== Mus musculus Ndufab1 (Acyl carrier protein, mitochondrial) [Q9CR21] (entries 1 to 172 of 345) ==

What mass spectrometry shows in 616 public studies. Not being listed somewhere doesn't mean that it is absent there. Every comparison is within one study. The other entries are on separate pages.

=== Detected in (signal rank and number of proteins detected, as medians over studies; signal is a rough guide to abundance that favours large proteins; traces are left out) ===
- GT1-7 cells; #100 of 3700 (1 study)
- muscle-tendon junction; #120 of 3400 (1 study)
- small intestine; #220 of 6900 (1 study)
- right ventricle; #190 of 4800 (4 studies, 130 to 250)
- gonadal white adipocytes; #260 of 7600 (1 study)
- tendon; #180 of 3600 (1 study)
- left ventricle; #230 of 4800 (5 studies, 130 to 620)
- heart; #220 of 3300 (35 studies, middle half 160 to 370)
- gastrocnemius muscle; #230 of 3400 (5 studies, 110 to 320)
- quadriceps muscle; #270 of 4200 (2 studies, 230 to 310)
- liver-recruited macrophages; #290 of 4600 (1 study)
- pancreatic cancer cells; #370 of 7100 (1 study)
- heart left ventricle; #270 of 2900 (5 studies, 210 to 540)
- MIN6 cells; #380 of 5600 (2 studies, 70 to 700)
- cardiomyocytes; #310 of 3400 (4 studies, 170 to 490)
- dorsal root ganglion; #530 of 7900 (3 studies, 420 to 780)
- soleus muscle; #320 of 2700 (7 studies, 70 to 1200)
- mini-oocytes; #480 of 6000 (1 study)
- skeletal muscle fibers; #270 of 1800 (1 study)
- frontal cortex; #410 of 4000 (2 studies, 350 to 480)
- renal proximal tubule cells; #310 of 2000 (1 study)
- skeletal muscle; #390 of 3200 (14 studies, middle half 230 to 490)
- kidney cortex; #290 of 1700 (1 study)
- hepatoma cells; #680 of 8600 (1 study)
- C2C12 myotubes; #500 of 4700 (2 studies, 480 to 520)
- rectus femoris muscle; #390 of 2700 (1 study)
- gonadal adipose tissue; #630 of 6400 (1 study)
- brain endothelial cells; #570 of 4900 (4 studies, 470 to 1700)
- triceps brachii muscle; #370 of 2000 (1 study)
- peritoneal macrophages; #680 of 6800 (1 study)
- muscle; #490 of 3500 (2 studies, 360 to 620)
- tibialis anterior muscle; #360 of 1900 (3 studies, 91 to 440)
- hypothalamus; #600 of 5000 (8 studies, middle half 460 to 800)
- pericytes; #610 of 5000 (1 study)
- Hoxb8-derived macrophages; #590 of 4300 (1 study)
- diaphragm; #710 of 6100 (1 study)
- striatum; #670 of 5200 (8 studies, middle half 560 to 970)
- cerebellum; #550 of 3500 (10 studies, middle half 340 to 660)
- spinal cord stem cell cultures; #830 of 7700 (1 study)
- pluripotent stem cells; #800 of 7000 (1 study)
- sperm; #640 of 4200 (3 studies, 230 to 2200)
- kidney; #690 of 4800 (26 studies, middle half 440 to 1100)
- calvarial osteoblasts; #700 of 4800 (1 study)
- large intestine; #870 of 7300 (1 study)
- prefrontal cortex; #800 of 6200 (3 studies, 590 to 1500)
- cortico-hippocampal neurons; #650 of 3800 (1 study)
- Hepa 1-6 cells; #840 of 6100 (2 studies, 240 to 1400)
- round spermatids; #840 of 6100 (2 studies, 510 to 1200)
- cortical cultures (Mus musculus with Human alphaherpesvirus 1); #690 of 4100 (1 study)
- primary myoblasts; #710 of 4100 (1 study)
- intestinal juice; #220 of 360 (1 study)
- prostate; #660 of 3100 (2 studies, 510 to 810)
- motor cortex; #550 of 2100 (1 study)
- cerebral cortex; #860 of 5000 (13 studies, middle half 490 to 1700)
- intestinal organoids; #840 of 4600 (3 studies, 790 to 980)
- brown adipose tissue; #820 of 4300 (11 studies, middle half 270 to 1500)
- full-grown oocytes; #720 of 3200 (2 studies, 560 to 880)
- cortex; #830 of 4200 (3 studies, 510 to 1100)
- intestine; #1000 of 6000 (4 studies, 390 to 1800)
- hippocampal neurons; #1200 of 8000 (1 study)
- bone marrow neutrophils; #820 of 3700 (2 studies, 560 to 1100)
- somites; #1200 of 7500 (1 study)
- liver; #930 of 4800 (78 studies, middle half 640 to 1500)
- splenic red pulp macrophages; #1100 of 6400 (1 study)
- caudate putamen; #520 of 1500 (1 study)
- hippocampus; #890 of 4300 (40 studies, middle half 680 to 1300)
- ventral tegmental area; #780 of 3200 (1 study)
- astrocytes; #1100 of 6800 (2 studies, 410 to 1900)
- brain; #1000 of 5200 (38 studies, middle half 720 to 1700)
- reprogrammed hepatocytes; #870 of 3800 (1 study)
- nucleus accumbens; #830 of 3400 (2 studies, 640 to 1000)
- cortical cultures; #920 of 4200 (1 study)
- medial forebrain bundle; #550 of 1500 (1 study)
- small cell lung cancer cells; #1100 of 5700 (1 study)
- hematopoietic progenitor cells; #1200 of 6600 (1 study)
- ventral mesencephalon; #560 of 1500 (1 study)
- femur; #1200 of 6200 (1 study)
- spinal cord; #850 of 3300 (3 studies, 290 to 3700)
- kidney tubules; #1200 of 6100 (2 studies, 1100 to 1200)
- thalamus; #1400 of 8800 (1 study)
- heart infarct border zone; #820 of 2900 (1 study)
- 4-cell embryo; #690 of 2000 (1 study)
- hepatocytes; #1100 of 5300 (4 studies, 97 to 4700)
- hippocampal CA pyramidal cell layer; #940 of 3800 (1 study)
- bone marrow inflammatory monocytes; #1300 of 6700 (1 study)
- pelvis; #1200 of 6100 (1 study)
- microglia; #1200 of 5600 (6 studies, 720 to 1300)
- NCU10K cells; #960 of 3600 (1 study)
- blood progenitor cells; #1500 of 8300 (1 study)
- cultured hippocampal neurons; #1100 of 4400 (1 study)
- pancreatic islets; #1300 of 5900 (5 studies, 830 to 4500)
- urine; #740 of 2000 (1 study)
- dentate gyrus granule cell layer; #1000 of 3700 (1 study)
- mast cells; #1400 of 6600 (1 study)
- AML12 cells; #1100 of 3900 (2 studies, 900 to 1300)
- MutuDC cells; #1400 of 6400 (1 study)
- muscle stem cells; #1400 of 5900 (2 studies, 970 to 1800)
- forearm bone; #1400 of 6400 (1 study)
- ovary; #1500 of 6900 (2 studies, 860 to 2100)
- flexor digitorum brevis muscle; #730 of 1700 (1 study)
- 3T3-L1 adipocytes; #1000 of 3000 (1 study)
- anterior presomitic mesoderm; #1600 of 7500 (1 study)
- bone marrow; #1300 of 4400 (4 studies, 760 to 3600)
- neural stem cells; #1100 of 3600 (4 studies, 880 to 2200)
- spermatocytes; #1600 of 7000 (1 study)
- stomach; #1700 of 7700 (3 studies, 730 to 2600)
- right atrium; #1400 of 5500 (2 studies, 460 to 2300)
- bone marrow pro/pre-B cells; #1200 of 4200 (1 study)
- pancreatic epithelial cells; #1400 of 5400 (1 study)
- distal colon; #1500 of 6000 (1 study)
- posterior presomitic mesoderm; #1600 of 7400 (1 study)
- T cells; #1500 of 6100 (3 studies, 950 to 2600)
- Hoxb8 progenitor cells; #1300 of 4800 (1 study)
- 1-cell embryo; #960 of 2500 (1 study)
- intestinal epithelial cells; #1700 of 7300 (1 study)
- jejunum; #1500 of 5400 (3 studies, 1100 to 1800)
- skin; #1500 of 5400 (2 studies, 1200 to 1700)
- lung tumor; #1400 of 5000 (2 studies, 520 to 2300)
- adipose tissue; #1600 of 6500 (1 study)
- RAW264.7 cells; #1400 of 5100 (2 studies, 880 to 2000)
- macrophages; #1500 of 5500 (2 studies, 1300 to 1700)
- oocytes and preimplantation embryos; #1000 of 2600 (1 study)
- colon; #1200 of 3200 (9 studies, middle half 980 to 1300)
- proximal colon; #1600 of 5900 (1 study)
- colon epithelial cells; #1600 of 5800 (4 studies, 220 to 2500)
- lung fibroblasts; #1700 of 7100 (1 study)
- aorta; #1300 of 4000 (4 studies, 630 to 2000)
- cortical neurons; #1600 of 5800 (6 studies, 510 to 3400)
- sciatic nerve; #1700 of 6400 (5 studies, 1200 to 2100)
- ileum; #1700 of 6100 (1 study)
- paw skin; #1800 of 6900 (2 studies, 1500 to 2100)
- blastocyst; #1400 of 4200 (1 study)
- 8-cell embryo; #1100 of 2400 (1 study)
- spleen; #1900 of 7800 (8 studies, middle half 860 to 2500)
- naive CD4+ T cells; #1200 of 3100 (1 study)
- retina; #1500 of 4500 (5 studies, 940 to 2500)
- epididymal white adipose tissue; #1700 of 5500 (4 studies, 700 to 2100)
- left atrium; #1600 of 5300 (2 studies, 520 to 2700)
- extensor digitorum longus muscle; #1300 of 3400 (2 studies, 480 to 2200)
- cecum; #1500 of 4200 (1 study)
- glomerulus; #1600 of 5100 (2 studies, 1400 to 1900)
- skin fibroblasts; #1700 of 5400 (1 study)
- corpus callosum; #1700 of 5100 (2 studies, 520 to 2800)
- 2-cell embryo; #1100 of 2200 (1 study)
- subcutaneous white adipose tissue; #1800 of 6100 (3 studies, 780 to 2100)
- colon epithelium (Mus musculus with Citrobacter rodentium); #1900 of 6300 (1 study)
- fibroblasts; #1900 of 6400 (2 studies, 1400 to 2400)
- spleen T cells; #1400 of 3300 (1 study)
- oocytes; #1300 of 2900 (4 studies, 210 to 3600)
- MII oocytes; #1200 of 2300 (1 study)
- testis; #1900 of 5900 (5 studies, 870 to 6100)
- Purkinje cells; #1300 of 2600 (1 study)
- Ba/F3 cells; #1800 of 4900 (3 studies, 1500 to 1800)
- lung; #1900 of 5800 (13 studies, middle half 1200 to 2400)
- BV-2 cells; #2000 of 6100 (4 studies, 1000 to 5000)
- embryonic cerebral cortex; #2000 of 6200 (2 studies, 1100 to 2800)
- kidney glomerulus; #2400 of 8800 (1 study)
- embryonic fibroblasts; #1700 of 4400 (19 studies, middle half 1500 to 2300)
- cerebrospinal fluid; #1100 of 1800 (1 study)
- circle of Willis; #1700 of 4000 (1 study)
- back skin; #1600 of 3600 (1 study)
- spermatogonia; #2100 of 5900 (2 studies, 1700 to 2500)
- small intestine epithelium; #1800 of 4200 (2 studies, 860 to 2700)
- embryonic stem cells; #1900 of 4900 (19 studies, middle half 1200 to 2300)
- colon absorptive progenitor cells; #1100 of 1600 (1 study)
- gastruloids; #2000 of 5000 (1 study)
- preosteoclasts; #2100 of 5600 (1 study)
- calvaria; #1900 of 4600 (1 study)
- activated splenocytes; #2000 of 5000 (1 study)
- CD8+ T cells; #2300 of 6100 (8 studies, middle half 1300 to 2900)
- embryo; #2200 of 5700 (1 study)
- AML cells; #2200 of 5600 (1 study)